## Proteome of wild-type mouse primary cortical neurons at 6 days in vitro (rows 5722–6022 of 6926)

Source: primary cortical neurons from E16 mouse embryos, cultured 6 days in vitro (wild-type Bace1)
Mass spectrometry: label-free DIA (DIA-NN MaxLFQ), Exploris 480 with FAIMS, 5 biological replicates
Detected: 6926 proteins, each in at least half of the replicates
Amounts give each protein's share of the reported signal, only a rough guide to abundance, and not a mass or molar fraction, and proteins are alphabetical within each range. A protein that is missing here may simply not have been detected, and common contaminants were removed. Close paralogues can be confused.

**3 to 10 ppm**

| Gene | Name |
| --- | --- |
| Abhd13 | Protein ABHD13 |
| Abl1 | Tyrosine-protein kinase ABL1 |
| Ace | Angiotensin-converting enzyme |
| Acvr1 | Activin receptor type-1 |
| Adcy9 | Adenylate cyclase type 9 |
| Ak6 | Adenylate kinase isoenzyme 6 |
| Alg12 | Dol-P-Man:Man(7)GlcNAc(2)-PP-Dol alpha-1,6-mannosyltransferase |
| Ankrd44 | Serine/threonine-protein phosphatase 6 regulatory ankyrin repeat subunit B |
| Ankrd49 | Ankyrin repeat domain-containing protein 49 |
| Anks1b | Ankyrin repeat and sterile alpha motif domain-containing protein 1B |
| Ap3s2 | AP-3 complex subunit sigma-2 |
| Aqp4 | Aquaporin-4 |
| Arid4b | AT-rich interactive domain-containing protein 4B |
| Atad2b | ATPase family, AAA domain-containing 2B |
| Atn1 | Atrophin-1 |
| Bcan | Brevican core protein |
| Bcl9l | B-cell CLL/lymphoma 9-like protein |
| Bid | BH3-interacting domain death agonist |
| Birc2 | Baculoviral IAP repeat-containing protein 2 |
| Bltp3b | Bridge-like lipid transfer protein family member 3B |
| Bnip2 | BCL2/adenovirus E1B 19 kDa protein-interacting protein 2 |
| Borcs6 | BLOC-1-related complex subunit 6 |
| Brd7 | Bromodomain-containing protein 7 |
| Brd9 | Bromodomain-containing protein 9 |
| Brinp2 | BMP/retinoic acid-inducible neural-specific protein 2 |
| C2cd2 | C2 domain-containing protein 2 |
| Cab39l | Calcium-binding protein 39-like |
| Cables2 | CDK5 and ABL1 enzyme substrate 2 |
| Casc3 | Protein CASC3 |
| Casd1 | N-acetylneuraminate (7)9-O-acetyltransferase |
| Cbr4 | 3-oxoacyl-[acyl-carrier-protein] reductase |
| Ccdc92 | Coiled-coil domain-containing protein 92 |
| Ccndbp1 | Cyclin-D1-binding protein 1 |
| Ccnt1 | Cyclin-T1 |
| Cd109 | CD109 antigen |
| Cdh8 | Cadherin-8 |
| Cdk12 | Cyclin-dependent kinase 12 |
| Cdk13 | Cyclin-dependent kinase 13 |
| Cdk6 | Cyclin-dependent kinase 6 |
| Cdkn2c | Cyclin-dependent kinase 4 inhibitor C |
| Celf6 | CUGBP Elav-like family member 6 |
| Cep97 | Centrosomal protein of 97 kDa |
| Cfap418 | Cilia- and flagella-associated protein 418 |
| Chchd5 | Coiled-coil-helix-coiled-coil-helix domain-containing protein 5 |
| Chic2 | Cysteine-rich hydrophobic domain-containing protein 2 |
| Churc1 | Protein Churchill |
| Cldnd1 | Claudin domain-containing protein 1 |
| Clgn | Calmegin |
| Clmp | CXADR-like membrane protein |
| Cnn1 | Calponin-1 |
| Cntnap3 | Contactin-associated protein-like 3 |
| Cox11 | Cytochrome c oxidase assembly protein COX11, mitochondrial |
| Cpeb4 | Cytoplasmic polyadenylation element-binding protein 4 |
| Crabp1 | Cellular retinoic acid-binding protein 1 |
| Cry2 | Cryptochrome-2 |
| Cryab | Alpha-crystallin B chain |
| Cryl1 | Lambda-crystallin homolog |
| Cwc27 | Spliceosome-associated protein CWC27 homolog |
| Cyld | Ubiquitin carboxyl-terminal hydrolase CYLD |
| Dcbld2 | Discoidin, CUB and LCCL domain-containing protein 2 |
| Ddr1 | Epithelial discoidin domain-containing receptor 1 |
| Ddx27 | Probable ATP-dependent RNA helicase DDX27 |
| Def8 | Differentially expressed in FDCP 8 |
| Dennd4a | DENN/MADD domain-containing 4A |
| Dffa | DNA fragmentation factor subunit alpha |
| Dixdc1 | Dixin |
| Dock9 | Dedicator of cytokinesis protein 9 |
| Dpcd | Protein DPCD |
| Drosha | Ribonuclease 3 |
| Dus2 | tRNA-dihydrouridine(20) synthase [NAD(P)+]-like |
| Dync2li1 | Cytoplasmic dynein 2 light intermediate chain 1 |
| Dynlt3 | Dynein light chain Tctex-type 3 |
| Ecd | Protein ecdysoneless homolog |
| Edrf1 | Erythroid differentiation-related factor 1 |
| Eef2k | Eukaryotic elongation factor 2 kinase |
| Ehmt1 | Histone-lysine N-methyltransferase EHMT1 |
| Ehmt2 | Histone-lysine N-methyltransferase EHMT2 |
| Eif2d | Eukaryotic translation initiation factor 2D |
| Elovl2 | Very long chain fatty acid elongase 2 |
| Emp2 | Epithelial membrane protein 2 |
| Emsy | BRCA2-interacting transcriptional repressor EMSY |
| Epb41l5 | Band 4.1-like protein 5 |
| Epha7 | Ephrin type-A receptor 7 |
| Erich1 | Glutamate-rich 1 |
| Exd2 | Exonuclease 3'-5' domain-containing protein 2 |
| Exosc2 | Exosome complex component RRP4 |
| Fam118a | Protein FAM118A |
| Fam171a1 | Family with sequence similarity 171, member A1 |
| Fam193b | Protein FAM193B |
| Fam241a | Uncharacterized protein FAM241A |
| Fam76b | Protein FAM76B |
| Fam89b | Leucine repeat adapter protein 25 |
| Fbxo38 | F-box only protein 38 |
| Fcho2 | F-BAR domain only protein 2 |
| Fez2 | Fasciculation and elongation protein zeta-2 |
| Flvcr1 | Choline/ethanolamine transporter FLVCR1 |
| Fmo1 | Flavin-containing monooxygenase 1 |
| Foxj2 | Forkhead box protein J2 |
| Frmd8 | FERM domain-containing protein 8 |
| Gabpb1 | GA-binding protein subunit beta-1 |
| Ggnbp2 | Gametogenetin-binding protein 2 |
| Glce | D-glucuronyl C5-epimerase |
| Glrx2 | Glutaredoxin-2, mitochondrial |
| Gmeb1 | Glucocorticoid modulatory element-binding protein 1 |
| Gpd1 | Glycerol-3-phosphate dehydrogenase [NAD(+)], cytoplasmic |
| Gpn1 | GPN-loop GTPase 1 |
| Grb14 | Growth factor receptor-bound protein 14 |
| Guf1 | Translation factor Guf1, mitochondrial |
| Hdhd3 | Haloacid dehalogenase-like hydrolase domain-containing protein 3 |
| Heca | Hdc homolog, cell cycle regulator |
| Hira | Protein HIRA |
| Hs3st1 | Heparan sulfate glucosamine 3-O-sulfotransferase 1 |
| Hspb1 | Heat shock protein beta-1 |
| Iba57 | Iron-sulfur cluster assembly factor IBA57, mitochondrial |
| Ift172 | Intraflagellar transport protein 172 homolog |
| Igbp1b | Immunoglobulin-binding protein 1b |
| Igf1r | Insulin-like growth factor 1 receptor |
| Ints10 | Integrator complex subunit 10 |
| Irf3 | Interferon regulatory factor 3 |
| Itpkc | Inositol-trisphosphate 3-kinase C |
| Jak2 | Tyrosine-protein kinase JAK2 |
| Kat2a | Histone acetyltransferase KAT2A |
| Kat7 | Histone acetyltransferase KAT7 |
| Kcna6 | Potassium voltage-gated channel subfamily A member 6 |
| Kcnb2 | Potassium voltage-gated channel subfamily B member 2 |
| Kdm1b | Lysine-specific histone demethylase 1B |
| Kgd4 | Alpha-ketoglutarate dehydrogenase component 4 |
| Kiaa0319 | Dyslexia-associated protein KIAA0319 homolog |
| Krit1 | Krev interaction trapped protein 1 |
| Ksr1 | Kinase suppressor of Ras 1 |
| Lats1 | Serine/threonine-protein kinase LATS1 |
| Lgals3 | Galectin-3 |
| Lpcat4 | Lysophospholipid acyltransferase LPCAT4 |
| Lpgat1 | Acyl-CoA:lysophosphatidylglycerol acyltransferase 1 |
| Lrch3 | DISP complex protein LRCH3 |
| Lrrc8b | Volume-regulated anion channel subunit LRRC8B |
| Lrrfip1 | Leucine-rich repeat flightless-interacting protein 1 |
| Lsm11 | U7 snRNA-associated Sm-like protein LSm11 |
| Manba | Beta-mannosidase |
| Mast3 | Microtubule-associated serine/threonine-protein kinase 3 |
| Mcc | Mutated in colorectal cancers |
| Med13 | Mediator of RNA polymerase II transcription subunit 13 |
| Med31 | Mediator of RNA polymerase II transcription subunit 31 |
| Med6 | Mediator of RNA polymerase II transcription subunit 6 |
| Mgat1 | Alpha-1,3-mannosyl-glycoprotein 2-beta-N-acetylglucosaminyltransferase |
| Micall1 | MICAL-like protein 1 |
| Miga1 | Mitoguardin 1 |
| Mindy3 | Ubiquitin carboxyl-terminal hydrolase MINDY-3 |
| Mrgbp | MRG/MORF4L-binding protein |
| Mrpl23 | Large ribosomal subunit protein uL23m |
| Mrps12 | Small ribosomal subunit protein uS12m |
| Mrps25 | Small ribosomal subunit protein mS25 |
| Mtco1 | Cytochrome c oxidase subunit 1 |
| Mtmr12 | Myotubularin-related protein 12 |
| Myo5b | Unconventional myosin-Vb |
| Myorg | Myogenesis-regulating glycosidase |
| Nat14 | Probable N-acetyltransferase 14 |
| Ncapg2 | Condensin-2 complex subunit G2 |
| Ndufv3 | NADH dehydrogenase [ubiquinone] flavoprotein 3, mitochondrial |
| Nfya | Nuclear transcription factor Y subunit alpha |
| Nkiras1 | NF-kappa-B inhibitor-interacting Ras-like protein 1 |
| Nmd3 | 60S ribosomal export protein NMD3 |
| Nme4 | Nucleoside diphosphate kinase, mitochondrial |
| Nol3 | Nucleolar protein 3 |
| Nos1ap | Carboxyl-terminal PDZ ligand of neuronal nitric oxide synthase protein |
| Notch2 | Neurogenic locus notch homolog protein 2 |
| Ntpcr | Cancer-related nucleoside-triphosphatase homolog |
| Nubp1 | Cytosolic Fe-S cluster assembly factor NUBP1 |
| Nubpl | Iron-sulfur cluster transfer protein NUBPL |
| Nudt8 | Mitochondrial coenzyme A diphosphatase NUDT8 |
| Nvl | Nuclear valosin-containing protein-like |
| Otud5 | OTU domain-containing protein 5 |
| Pacsin3 | Protein kinase C and casein kinase II substrate protein 3 |
| Pald1 | Paladin |
| Pank2 | Pantothenate kinase 2, mitochondrial |
| Pard3 | Partitioning defective 3 homolog |
| Pcdhgc4 | Protocadherin gamma C4 |
| Pcmtd2 | Protein-L-isoaspartate O-methyltransferase domain-containing protein 2 |
| Pex3 | Peroxisomal biogenesis factor 3 |
| Pfkfb4 | 6-phosphofructo-2-kinase/fructose-2,6-bisphosphatase 4 |
| Phf10 | PHD finger protein 10 |
| Phf12 | PHD finger protein 12 |
| Phf21a | PHD finger protein 21A |
| Pias1 | E3 SUMO-protein ligase PIAS1 |
| Plcd4 | 1-phosphatidylinositol 4,5-bisphosphate phosphodiesterase delta-4 |
| Plekha3 | Pleckstrin homology domain-containing family A member 3 |
| Plekhb2 | Pleckstrin homology domain-containing family B member 2 |
| Polr2k | DNA-directed RNA polymerases I, II, and III subunit RPABC4 |
| Polr2m | DNA-directed RNA polymerase II subunit GRINL1A |
| Polr3d | DNA-directed RNA polymerase III subunit RPC4 |
| Pom121 | Nuclear envelope pore membrane protein POM 121 |
| Pop1 | Processing of 1, ribonuclease P/MRP family, (S. cerevisiae) |
| Pou3f3 | POU domain, class 3, transcription factor 3 |
| Pphln1 | Periphilin-1 |
| Ppp1r37 | Protein phosphatase 1 regulatory subunit 37 |
| Prdm8 | PR domain zinc finger protein 8 |
| Prmt9 | Protein arginine N-methyltransferase 9 |
| Ptcd1 | Pentatricopeptide repeat-containing protein 1, mitochondrial |
| Ptpn5 | Tyrosine-protein phosphatase non-receptor type 5 |
| Ptprn2 | Receptor-type tyrosine-protein phosphatase N2 |
| Pus10 | tRNA pseudouridine synthase Pus10 |
| Pxn | Paxillin |
| Q9CWB7 | Glutaredoxin-like protein C5orf63 homolog |
| QNG1 | Queuosine 5'-phosphate N-glycosylase/hydrolase |
| Rb1 | Retinoblastoma-associated protein |
| Rbm45 | RNA-binding protein 45 |
| Rgs12 | Regulator of G-protein signaling 12 |
| Rgs20 | Regulator of G-protein signaling 20 |
| Rhog | Rho-related GTP-binding protein RhoG |
| Ric8b | Chaperone Ric-8B |
| Rnaset2a/Rnaset2b | Ribonuclease T2-A |
| Rnf167 | E3 ubiquitin-protein ligase RNF167 |
| Rnf34 | E3 ubiquitin-protein ligase RNF34 |
| Rnf5 | E3 ubiquitin-protein ligase RNF5 |
| Rsph9 | Radial spoke head protein 9 homolog |
| Rusc1 | AP-4 complex accessory subunit RUSC1 |
| Sash1 | SAM and SH3 domain-containing protein 1 |
| Satb1 | DNA-binding protein SATB1 |
| Scamp2 | Secretory carrier-associated membrane protein 2 |
| Scube1 | Signal peptide, CUB and EGF-like domain-containing protein 1 |
| Scyl3 | Protein-associating with the carboxyl-terminal domain of ezrin |
| Sdc4 | Syndecan-4 |
| Sdk2 | Protein sidekick-2 |
| Selenow | Selenoprotein W |
| Sema5b | Semaphorin-5B |
| Senp7 | Sentrin-specific protease 7 |
| Serac1 | Protein SERAC1 |
| Setd2 | Histone-lysine N-methyltransferase SETD2 |
| Sf3b5 | Splicing factor 3B subunit 5 |
| Sfswap | Splicing factor, suppressor of white-apricot homolog |
| Sgsm2 | Small G protein signaling modulator 2 |
| Shank3 | SH3 and multiple ankyrin repeat domains protein 3 |
| Shb | SH2 domain-containing adapter protein B |
| Sipa1l3 | Signal-induced proliferation-associated 1-like protein 3 |
| Slc30a5 | Proton-coupled zinc antiporter SLC30A5 |
| Slc35f2 | Solute carrier family 35 member F2 |
| Slc4a2 | Anion exchange protein 2 |
| Slitrk4 | SLIT and NTRK-like protein 4 |
| Slitrk5 | SLIT and NTRK-like protein 5 |
| Sltm | SAFB-like transcription modulator |
| Smpdl3a | Cyclic GMP-AMP phosphodiesterase SMPDL3A |
| Sp3 | Transcription factor Sp3 |
| Spats2l | SPATS2-like protein |
| Specc1 | Cytospin-B |
| Sra1 | Steroid receptor RNA activator 1 |
| Ssh1 | Protein phosphatase Slingshot homolog 1 |
| Stard3 | StAR-related lipid transfer protein 3 |
| Stk11ip | Serine/threonine-protein kinase 11-interacting protein |
| Stoml1 | Stomatin-like protein 1 |
| Ston2 | Stonin-2 |
| Stxbp6 | Syntaxin-binding protein 6 |
| Syne1 | Nesprin-1 |
| Tada1 | Transcriptional adapter 1 |
| Taf11 | Transcription initiation factor TFIID subunit 11 |
| Taf6 | Transcription initiation factor TFIID subunit 6 |
| Taf6l | TAF6-like RNA polymerase II p300/CBP-associated factor-associated factor 65 kDa subunit 6L |
| Tbc1d14 | TBC1 domain family member 14 |
| Tbc1d4 | TBC1 domain family member 4 |
| Tbl1xr1 | F-box-like/WD repeat-containing protein TBL1XR1 |
| Tbl3 | Transducin beta-like protein 3 |
| Them6 | Protein THEM6 |
| Tlk2 | Serine/threonine-protein kinase tousled-like 2 |
| Tm7sf2 | Delta(14)-sterol reductase TM7SF2 |
| Tmcc2 | Transmembrane and coiled-coil domains protein 2 |
| Tmem121b | Transmembrane protein 121B |
| Tmem201 | Transmembrane protein 201 |
| Tmem74b | Transmembrane protein 74B |
| Tmub2 | Transmembrane and ubiquitin-like domain-containing protein 2 |
| Tnks | Poly [ADP-ribose] polymerase tankyrase-1 |
| Toe1 | Target of EGR1 protein 1 |
| Tom1l1 | TOM1-like protein 1 |
| Trabd | TraB domain-containing protein |
| Traf7 | E3 ubiquitin-protein ligase TRAF7 |
| Trim56 | E3 ubiquitin-protein ligase TRIM56 |
| Triobp | TRIO and F-actin-binding protein |
| Trpc4ap | Short transient receptor potential channel 4-associated protein |
| Trub1 | Pseudouridylate synthase TRUB1 |
| Tspan7 | Tetraspanin-7 |
| Ttc13 | Tetratricopeptide repeat domain 13 |
| Tut4 | Terminal uridylyltransferase 4 |
| Txlng | Gamma-taxilin |
| Ube2j2 | Ubiquitin-conjugating enzyme E2 J2 |
| Ubl5 | Ubiquitin-like protein 5 |
| Ubtf | Nucleolar transcription factor 1 |
| Ulk1 | Serine/threonine-protein kinase ULK1 |
| Usp13 | Ubiquitin carboxyl-terminal hydrolase 13 |
| Usp29 | Ubiquitin carboxyl-terminal hydrolase 29 |
| Usp33 | Ubiquitin carboxyl-terminal hydrolase 33 |
| Utp4 | U3 small nucleolar RNA-associated protein 4 homolog |
| Utp6 | U3 small nucleolar RNA-associated protein 6 homolog |
| Vcpkmt | Protein N-lysine methyltransferase METTL21D |
| Wdr24 | GATOR2 complex protein WDR24 |
| Wsb2 | WD repeat and SOCS box-containing protein 2 |
| Xrcc6 | X-ray repair cross-complementing protein 6 |
| Zbtb10 | Zinc finger and BTB domain-containing 10 |
| Zfand3 | AN1-type zinc finger protein 3 |
| Zfp651 | Zinc finger protein 651 |
| Zfyve16 | Zinc finger FYVE domain-containing protein 16 |
| Znf318 | Zinc finger protein 318 |
| Znf592 | Zinc finger protein 592 |
| Zscan21 | Zinc finger and SCAN domain-containing protein 21 |